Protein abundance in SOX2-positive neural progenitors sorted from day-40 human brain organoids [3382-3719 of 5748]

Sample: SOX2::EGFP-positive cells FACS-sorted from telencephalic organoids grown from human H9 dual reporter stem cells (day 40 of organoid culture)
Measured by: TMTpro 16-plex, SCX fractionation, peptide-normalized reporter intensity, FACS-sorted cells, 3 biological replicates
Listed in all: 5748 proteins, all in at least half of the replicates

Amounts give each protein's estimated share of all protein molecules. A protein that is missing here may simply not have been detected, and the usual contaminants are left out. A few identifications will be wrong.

PJA1 E3 ubiquitin-protein ligase Praja-1; 57 ppm
ARMCX2 Armadillo repeat-containing X-linked protein 2; 57 ppm
PRC1 Protein regulator of cytokinesis 1; 57 ppm
PLXNB2 Plexin-B2; 57 ppm
ZEB1 Zinc finger E-box-binding homeobox 1; 57 ppm
EXOC6B Exocyst complex component 6B; 57 ppm
MAPK8IP3 C-Jun-amino-terminal kinase-interacting protein 3; 57 ppm
TBC1D17 TBC1 domain family member 17; 57 ppm
GAPVD1 GTPase-activating protein and VPS9 domain-containing protein 1; 57 ppm
UTP6 U3 small nucleolar RNA-associated protein 6 homolog; 57 ppm
ARL6IP4 ADP-ribosylation factor-like protein 6-interacting protein 4; 57 ppm
MED18 Mediator of RNA polymerase II transcription subunit 18; 57 ppm
LAGE3 EKC/KEOPS complex subunit LAGE3; 57 ppm
ZW10 Centromere/kinetochore protein zw10 homolog; 57 ppm
KRR1 KRR1 small subunit processome component homolog; 57 ppm
TRIP13 Pachytene checkpoint protein 2 homolog; 57 ppm
ZNF574 Zinc finger protein 574; 57 ppm
PTPN12 Tyrosine-protein phosphatase non-receptor type 12; 57 ppm
PRRT2 Proline-rich transmembrane protein 2; 57 ppm
DOCK7 Dedicator of cytokinesis protein 7; 57 ppm
SLC25A53 Solute carrier family 25 member 53; 57 ppm
RAB39B Ras-related protein Rab-39B; 57 ppm
COG4 Conserved oligomeric Golgi complex subunit 4; 57 ppm
PRRC2A Protein PRRC2A; 57 ppm
STX6 Syntaxin-6; 57 ppm
PIGU GPI-anchor transamidase component PIGU; 57 ppm
SETDB1 Histone-lysine N-methyltransferase SETDB1; 57 ppm
NACAD NAC-alpha domain-containing protein 1; 57 ppm
H6PD GDH/6PGL endoplasmic bifunctional protein; 57 ppm
RXRB Retinoic acid receptor RXR-beta; 57 ppm
RETREG2 Reticulophagy regulator 2; 57 ppm
VPS16 Vacuolar protein sorting-associated protein 16 homolog; 57 ppm
AMDHD2 N-acetylglucosamine-6-phosphate deacetylase; 56 ppm
SLC1A3 Excitatory amino acid transporter 1; 56 ppm
SMYD5 Protein-lysine N-trimethyltransferase SMYD5; 56 ppm
NAXD ATP-dependent (S)-NAD(P)H-hydrate dehydratase; 56 ppm
CBX4 E3 SUMO-protein ligase CBX4; 56 ppm
ABCF3 ATP-binding cassette sub-family F member 3; 56 ppm
TACO1 Translational activator of cytochrome c oxidase 1; 56 ppm
NEMF Ribosome quality control complex subunit NEMF; 56 ppm
INTS14 Integrator complex subunit 14; 56 ppm
RNF114 E3 ubiquitin-protein ligase RNF114; 56 ppm
GINS1 DNA replication complex GINS protein PSF1; 56 ppm
PNPO Pyridoxine-5'-phosphate oxidase; 56 ppm
UBE2F NEDD8-conjugating enzyme UBE2F; 56 ppm
KCNAB2 Voltage-gated potassium channel subunit beta-2; 56 ppm
IGFBPL1 Insulin-like growth factor-binding protein-like 1; 56 ppm
RPUSD2 Pseudouridylate synthase RPUSD2; 56 ppm
NME7 Nucleoside diphosphate kinase homolog 7; 56 ppm
SCAF11 Protein SCAF11; 56 ppm
LPGAT1 Acyl-CoA:lysophosphatidylglycerol acyltransferase 1; 56 ppm
MAGED4 Melanoma-associated antigen D4; 56 ppm
RBSN Rabenosyn-5; 56 ppm
ZNF800 Zinc finger protein 800; 56 ppm
SRCAP Helicase SRCAP; 56 ppm
PPHLN1 Periphilin-1; 56 ppm
ABR Active breakpoint cluster region-related protein; 56 ppm
EZH2 Histone-lysine N-methyltransferase EZH2; 56 ppm
TSPAN6 Tetraspanin-6; 55 ppm
FIBP Acidic fibroblast growth factor intracellular-binding protein; 55 ppm
INTS11 Integrator complex subunit 11; 55 ppm
GNB4 Guanine nucleotide-binding protein subunit beta-4; 55 ppm
ANKRD28 Serine/threonine-protein phosphatase 6 regulatory ankyrin repeat subunit A; 55 ppm
DIS3L2 DIS3-like exonuclease 2; 55 ppm
VPS52 Vacuolar protein sorting-associated protein 52 homolog; 55 ppm
ATF2 Cyclic AMP-dependent transcription factor ATF-2; 55 ppm
TRIM26 Tripartite motif-containing protein 26; 55 ppm
TADA1 Transcriptional adapter 1; 55 ppm
PCM1 Pericentriolar material 1 protein; 55 ppm
SLC66A2 Solute carrier family 66 member 2; 55 ppm
PLOD1 Procollagen-lysine,2-oxoglutarate 5-dioxygenase 1; 55 ppm
YIF1B Protein YIF1B; 55 ppm
CAMK2G Calcium/calmodulin-dependent protein kinase type II subunit gamma; 55 ppm
EMC3 ER membrane protein complex subunit 3; 55 ppm
TRAF2 TNF receptor-associated factor 2; 55 ppm
NDC1 Nucleoporin NDC1; 55 ppm
CTIF CBP80/20-dependent translation initiation factor; 55 ppm
PAXBP1 PAX3- and PAX7-binding protein 1; 55 ppm
CLPTM1L Lipid scramblase CLPTM1L; 55 ppm
SEPTIN6 Septin-6; 55 ppm
RIOX1 Ribosomal oxygenase 1; 55 ppm
STMN3 Stathmin-3; 55 ppm
BCL7C B-cell CLL/lymphoma 7 protein family member C; 55 ppm
UBXN6 UBX domain-containing protein 6; 55 ppm
MOCS3 Adenylyltransferase and sulfurtransferase MOCS3; 55 ppm
USP9X Ubiquitin carboxyl-terminal hydrolase 9X; 55 ppm
ZNF598 E3 ubiquitin-protein ligase ZNF598; 55 ppm
CYP20A1 Cytochrome P450 20A1; 55 ppm
MFF Mitochondrial fission factor; 54 ppm
SNUPN Snurportin-1; 54 ppm
RPS6KA1 Ribosomal protein S6 kinase alpha-1; 54 ppm
DPCD Protein DPCD; 54 ppm
BAG4 BAG family molecular chaperone regulator 4; 54 ppm
CDCA7L Cell division cycle-associated 7-like protein; 54 ppm
PNPT1 Polyribonucleotide nucleotidyltransferase 1, mitochondrial; 54 ppm
ZNF316 Zinc finger protein 316; 54 ppm
THAP11 THAP domain-containing protein 11; 54 ppm
RPS6KA5 Ribosomal protein S6 kinase alpha-5; 54 ppm
SUMF2 Inactive C-alpha-formylglycine-generating enzyme 2; 54 ppm
EMC1 ER membrane protein complex subunit 1; 54 ppm
ACACA Acetyl-CoA carboxylase 1; 54 ppm
SKIC2 Superkiller complex protein 2; 54 ppm
INPPL1 Phosphatidylinositol 3,4,5-trisphosphate 5-phosphatase 2; 54 ppm
MORC3 MORC family CW-type zinc finger protein 3; 54 ppm
ATP1A3 Sodium/potassium-transporting ATPase subunit alpha-3; 54 ppm
AP4S1 AP-4 complex subunit sigma-1; 54 ppm
OSBPL2 Oxysterol-binding protein-related protein 2; 54 ppm
GCLC Glutamate--cysteine ligase catalytic subunit; 54 ppm
AACS Acetoacetyl-CoA synthetase; 54 ppm
WDHD1 WD repeat and HMG-box DNA-binding protein 1; 54 ppm
CEBPZ CCAAT/enhancer-binding protein zeta; 54 ppm
OPA3 Optic atrophy 3 protein; 54 ppm
RAB4B Ras-related protein Rab-4B; 54 ppm
USE1 Vesicle transport protein USE1; 54 ppm
LAMA1 Laminin subunit alpha-1; 54 ppm
DENND11 DENN domain-containing protein 11; 54 ppm
CTDP1 RNA polymerase II subunit A C-terminal domain phosphatase; 53 ppm
SMAD2 Mothers against decapentaplegic homolog 2; 53 ppm
GPATCH11 G patch domain-containing protein 11; 53 ppm
ARSA Arylsulfatase A; 53 ppm
ORC2 Origin recognition complex subunit 2; 53 ppm
JUP Junction plakoglobin; 53 ppm
INTS13 Integrator complex subunit 13; 53 ppm
MAF1 Repressor of RNA polymerase III transcription MAF1 homolog; 53 ppm
MTHFR Methylenetetrahydrofolate reductase (NADPH); 53 ppm
ZKSCAN1 Zinc finger protein with KRAB and SCAN domains 1; 53 ppm
FUCA2 Plasma alpha-L-fucosidase; 53 ppm
CHD7 Chromodomain-helicase-DNA-binding protein 7; 53 ppm
MED24 Mediator of RNA polymerase II transcription subunit 24; 53 ppm
UTP18 U3 small nucleolar RNA-associated protein 18 homolog; 53 ppm
GNAI1 Guanine nucleotide-binding protein G(i) subunit alpha-1; 53 ppm
FLAD1 FAD synthase; 53 ppm
CCDC9 Coiled-coil domain-containing protein 9; 53 ppm
ACTR6 Actin-related protein 6; 53 ppm
DARS2 Aspartate--tRNA ligase, mitochondrial; 53 ppm
TBC1D5 TBC1 domain family member 5; 53 ppm
CHEK2 Serine/threonine-protein kinase Chk2; 53 ppm
PDE1A Dual specificity calcium/calmodulin-dependent 3',5'-cyclic nucleotide phosphodiesterase 1A; 53 ppm
STX4 Syntaxin-4; 53 ppm
ZNF384 Zinc finger protein 384; 53 ppm
MICU1 Calcium uptake protein 1, mitochondrial; 53 ppm
PDIA5 Protein disulfide-isomerase A5; 53 ppm
RPRD2 Regulation of nuclear pre-mRNA domain-containing protein 2; 53 ppm
LRRC41 Leucine-rich repeat-containing protein 41; 53 ppm
ATE1 Arginyl-tRNA--protein transferase 1; 52 ppm
PCIF1 mRNA (2'-O-methyladenosine-N(6)-)-methyltransferase; 52 ppm
RPF2 Ribosome production factor 2 homolog; 52 ppm
TAF5 Transcription initiation factor TFIID subunit 5; 52 ppm
NDRG4 Protein NDRG4; 52 ppm
STAM2 Signal transducing adapter molecule 2; 52 ppm
NPTN Neuroplastin; 52 ppm
RPP38 Ribonuclease P protein subunit p38; 52 ppm
ATPAF2 ATP synthase mitochondrial F1 complex assembly factor 2; 52 ppm
TRRAP Transformation/transcription domain-associated protein; 52 ppm
KHDC4 KH homology domain-containing protein 4; 52 ppm
CADM1 Cell adhesion molecule 1; 52 ppm
PHF21A PHD finger protein 21A; 52 ppm
THTPA Thiamine-triphosphatase; 52 ppm
ISG15 Ubiquitin-like protein ISG15; 52 ppm
BAG2 BAG family molecular chaperone regulator 2; 52 ppm
RBMXL1 RNA binding motif protein, X-linked-like-1; 52 ppm
ARHGAP21 Rho GTPase-activating protein 21; 52 ppm
DNAJB2 DnaJ homolog subfamily B member 2; 52 ppm
GBF1 Golgi-specific brefeldin A-resistance guanine nucleotide exchange factor 1; 52 ppm
DNAJA3 DnaJ homolog subfamily A member 3, mitochondrial; 52 ppm
PITPNC1 Cytoplasmic phosphatidylinositol transfer protein 1; 52 ppm
MOB2 MOB kinase activator 2; 52 ppm
KIF1A Kinesin-like protein KIF1A; 52 ppm
MYD88 Myeloid differentiation primary response protein MyD88; 52 ppm
PUM2 Pumilio homolog 2; 51 ppm
BTAF1 TATA-binding protein-associated factor 172; 51 ppm
GOLPH3L Golgi phosphoprotein 3-like; 51 ppm
RFK Riboflavin kinase; 51 ppm
EPHX2 Bifunctional epoxide hydrolase 2; 51 ppm
TRIM36 E3 ubiquitin-protein ligase TRIM36; 51 ppm
FHL3 Four and a half LIM domains protein 3; 51 ppm
RNASEH2C Ribonuclease H2 subunit C; 51 ppm
ORC4 Origin recognition complex subunit 4; 51 ppm
IKBIP Inhibitor of nuclear factor kappa-B kinase-interacting protein; 51 ppm
MTFR1L Mitochondrial fission regulator 1-like; 51 ppm
IVNS1ABP Influenza virus NS1A-binding protein; 51 ppm
TBRG4 FAST kinase domain-containing protein 4; 51 ppm
MRI1 Methylthioribose-1-phosphate isomerase; 51 ppm
SPATA33 Spermatogenesis-associated protein 33; 51 ppm
OSBPL9 Oxysterol-binding protein-related protein 9; 51 ppm
GUSB Beta-glucuronidase; 51 ppm
DPY19L1 Protein C-mannosyl-transferase DPY19L1; 51 ppm
KCTD1 BTB/POZ domain-containing protein KCTD1; 51 ppm
PRPS2 Ribose-phosphate pyrophosphokinase 2; 51 ppm
RPP30 Ribonuclease P protein subunit p30; 51 ppm
IDH3G Isocitrate dehydrogenase [NAD] subunit gamma, mitochondrial; 51 ppm
UTP23 rRNA-processing protein UTP23 homolog; 51 ppm
MAK16 Protein MAK16 homolog; 51 ppm
PPP4R1 Serine/threonine-protein phosphatase 4 regulatory subunit 1; 51 ppm
KIFC1 Kinesin-like protein KIFC1; 51 ppm
MRPS24 Small ribosomal subunit protein uS3m; 51 ppm
MVB12B Multivesicular body subunit 12B; 51 ppm
ING5 Inhibitor of growth protein 5; 51 ppm
STRN4 Striatin-4; 51 ppm
ZNF768 Zinc finger protein 768; 51 ppm
ABCB7 Iron-sulfur clusters transporter ABCB7, mitochondrial; 51 ppm
TUBGCP2 Gamma-tubulin complex component 2; 51 ppm
DMAC2 Distal membrane-arm assembly complex protein 2; 51 ppm
CPE Carboxypeptidase E; 51 ppm
TTC9 Tetratricopeptide repeat protein 9A; 50 ppm
ZBTB14 Zinc finger and BTB domain-containing protein 14; 50 ppm
VIPAS39 Spermatogenesis-defective protein 39 homolog; 50 ppm
MIF4GD MIF4G domain-containing protein; 50 ppm
TRIM3 Tripartite motif-containing protein 3; 50 ppm
ARL6 ADP-ribosylation factor-like protein 6; 50 ppm
MED1 Mediator of RNA polymerase II transcription subunit 1; 50 ppm
INPP4A Inositol polyphosphate-4-phosphatase type I A; 50 ppm
DNAJB12 DnaJ homolog subfamily B member 12; 50 ppm
CSTF2T Cleavage stimulation factor subunit 2 tau variant; 50 ppm
UIMC1 BRCA1-A complex subunit RAP80; 50 ppm
METTL1 tRNA (guanine-N(7)-)-methyltransferase; 50 ppm
TMEM115 Transmembrane protein 115; 50 ppm
RAB9A Ras-related protein Rab-9A; 50 ppm
ESYT2 Extended synaptotagmin-2; 50 ppm
AGPAT5 1-acyl-sn-glycerol-3-phosphate acyltransferase epsilon; 50 ppm
USP15 Ubiquitin carboxyl-terminal hydrolase 15; 50 ppm
MED31 Mediator of RNA polymerase II transcription subunit 31; 50 ppm
MRPL45 Large ribosomal subunit protein mL45; 50 ppm
CLPTM1 Putative lipid scramblase CLPTM1; 50 ppm
RPS6KB1 Ribosomal protein S6 kinase beta-1; 50 ppm
INTS9 Integrator complex subunit 9; 50 ppm
APPL2 DCC-interacting protein 13-beta; 50 ppm
ZNF292 Zinc finger protein 292; 50 ppm
NAA20 N-alpha-acetyltransferase 20; 50 ppm
SIRT1 NAD-dependent protein deacetylase sirtuin-1; 50 ppm
RPS6KA3 Ribosomal protein S6 kinase alpha-3; 50 ppm
BRAT1 Integrator complex assembly factor BRAT1; 49 ppm
NOL6 Nucleolar protein 6; 49 ppm
STK26 Serine/threonine-protein kinase 26; 49 ppm
TCF3 Transcription factor E2-alpha; 49 ppm
TAF6L TAF6-like RNA polymerase II p300/CBP-associated factor-associated factor 65 kDa subunit 6L; 49 ppm
UBE4B Ubiquitin conjugation factor E4 B; 49 ppm
MSANTD2 Myb/SANT-like DNA-binding domain-containing protein 2; 49 ppm
COG6 Conserved oligomeric Golgi complex subunit 6; 49 ppm
PCBP4 Poly(rC)-binding protein 4; 49 ppm
UBAC2 Ubiquitin-associated domain-containing protein 2; 49 ppm
RPL26L1 Ribosomal protein uL24-like; 49 ppm
PTN Pleiotrophin; 49 ppm
KIAA0513 Uncharacterized protein KIAA0513; 49 ppm
PIP5K1A Phosphatidylinositol 4-phosphate 5-kinase type-1 alpha; 49 ppm
GRWD1 Glutamate-rich WD repeat-containing protein 1; 49 ppm
HMGXB4 HMG domain-containing protein 4; 49 ppm
UNC119 Protein unc-119 homolog A; 49 ppm
ROCK1 Rho-associated protein kinase 1; 49 ppm
NAA30 N-alpha-acetyltransferase 30; 49 ppm
KDM4A Lysine-specific demethylase 4A; 49 ppm
PSMD5 26S proteasome non-ATPase regulatory subunit 5; 49 ppm
NARF Nuclear prelamin A recognition factor; 49 ppm
NOL10 Nucleolar protein 10; 49 ppm
IMPACT Protein IMPACT; 48 ppm
GLCCI1 Glucocorticoid-induced transcript 1 protein; 48 ppm
ELP3 Elongator complex protein 3; 48 ppm
SPG21 Maspardin; 48 ppm
MTPAP Poly(A) RNA polymerase, mitochondrial; 48 ppm
DDX49 Probable ATP-dependent RNA helicase DDX49; 48 ppm
LMF2 Lipase maturation factor 2; 48 ppm
ERCC1 DNA excision repair protein ERCC-1; 48 ppm
CNRIP1 CB1 cannabinoid receptor-interacting protein 1; 48 ppm
SEL1L Protein sel-1 homolog 1; 48 ppm
GDAP2 Ganglioside-induced differentiation-associated protein 2; 48 ppm
UBR5 E3 ubiquitin-protein ligase UBR5; 48 ppm
GOLGB1 Golgin subfamily B member 1; 48 ppm
CNOT11 CCR4-NOT transcription complex subunit 11; 48 ppm
GTF3C2 General transcription factor 3C polypeptide 2; 48 ppm
RFX1 MHC class II regulatory factor RFX1; 48 ppm
IQSEC1 IQ motif and SEC7 domain-containing protein 1; 48 ppm
RAF1 RAF proto-oncogene serine/threonine-protein kinase; 48 ppm
TRMT1 tRNA (guanine(26)-N(2))-dimethyltransferase; 48 ppm
C5orf22 UPF0489 protein C5orf22; 48 ppm
ARRB1 Beta-arrestin-1; 48 ppm
SPEN Msx2-interacting protein; 48 ppm
HEATR1 HEAT repeat-containing protein 1; 48 ppm
PGGT1B Geranylgeranyl transferase type-1 subunit beta; 48 ppm
UHRF2 E3 ubiquitin-protein ligase UHRF2; 48 ppm
SLC25A29 Mitochondrial basic amino acids transporter; 48 ppm
PRUNE1 Exopolyphosphatase PRUNE1; 48 ppm
CENPC Centromere protein C; 48 ppm
UNG Uracil-DNA glycosylase; 48 ppm
PWWP3A PWWP domain-containing DNA repair factor 3A; 48 ppm
MPRIP Myosin phosphatase Rho-interacting protein; 48 ppm
ANKRD17 Ankyrin repeat domain-containing protein 17; 48 ppm
ZBTB18 Zinc finger and BTB domain-containing protein 18; 48 ppm
HABP4 Intracellular hyaluronan-binding protein 4; 48 ppm
KRI1 Protein KRI1 homolog; 48 ppm
ZFX Zinc finger X-chromosomal protein; 48 ppm
TUBGCP3 Gamma-tubulin complex component 3; 48 ppm
NUDT12 NAD-capped RNA hydrolase NUDT12; 48 ppm
STXBP6 Syntaxin-binding protein 6; 47 ppm
PPP1R18 Phostensin; 47 ppm
PPM1F Protein phosphatase 1F; 47 ppm
GTPBP6 Putative GTP-binding protein 6; 47 ppm
ZNF280C Zinc finger protein 280C; 47 ppm
KDM3A Lysine-specific demethylase 3A; 47 ppm
UTP4 U3 small nucleolar RNA-associated protein 4 homolog; 47 ppm
ZNF532 Zinc finger protein 532; 47 ppm
RMDN3 Regulator of microtubule dynamics protein 3; 47 ppm
EMSY BRCA2-interacting transcriptional repressor EMSY; 47 ppm
CCDC91 Coiled-coil domain-containing protein 91; 47 ppm
NCOR1 Nuclear receptor corepressor 1; 47 ppm
HSD17B11 Estradiol 17-beta-dehydrogenase 11; 47 ppm
TTYH3 Protein tweety homolog 3; 47 ppm
DHX57 Putative ATP-dependent RNA helicase DHX57; 47 ppm
CCDC43 Coiled-coil domain-containing protein 43; 47 ppm
PCYOX1L Prenylcysteine oxidase 1-like; 47 ppm
VPS26C Vacuolar protein sorting-associated protein 26C; 47 ppm
MACROD2 ADP-ribose glycohydrolase MACROD2; 47 ppm
ASCC1 Activating signal cointegrator 1 complex subunit 1; 47 ppm
EPN2 Epsin-2; 47 ppm
CCDC22 Coiled-coil domain-containing protein 22; 47 ppm
DGLUCY D-glutamate cyclase, mitochondrial; 47 ppm
KDM5B Lysine-specific demethylase 5B; 47 ppm
PRPF18 Pre-mRNA-splicing factor 18; 47 ppm
ANGEL2 Protein angel homolog 2; 47 ppm
RABEPK Rab9 effector protein with kelch motifs; 47 ppm
TASOR Protein TASOR; 46 ppm
INTS1 Integrator complex subunit 1; 46 ppm
CHEK1 Serine/threonine-protein kinase Chk1; 46 ppm
PCSK1N ProSAAS; 46 ppm
SEC61A1 Protein transport protein Sec61 subunit alpha isoform 1; 46 ppm
ZNF608 Zinc finger protein 608; 46 ppm
INTS4 Integrator complex subunit 4; 46 ppm
DHX40 Probable ATP-dependent RNA helicase DHX40; 46 ppm
TIGAR Fructose-2,6-bisphosphatase TIGAR; 46 ppm
FKBP5 Peptidyl-prolyl cis-trans isomerase FKBP5; 46 ppm
REXO4 RNA exonuclease 4; 46 ppm
AGO1 Protein argonaute-1; 46 ppm
SYN1 Synapsin-1; 46 ppm
VCPIP1 Deubiquitinating protein VCPIP1; 46 ppm
CRTC1 CREB-regulated transcription coactivator 1; 46 ppm
CRLF3 Cytokine receptor-like factor 3; 46 ppm
PPM1L Protein phosphatase 1L; 46 ppm
TMT1A Thiol S-methyltransferase TMT1A; 46 ppm
NOL4 Nucleolar protein 4; 46 ppm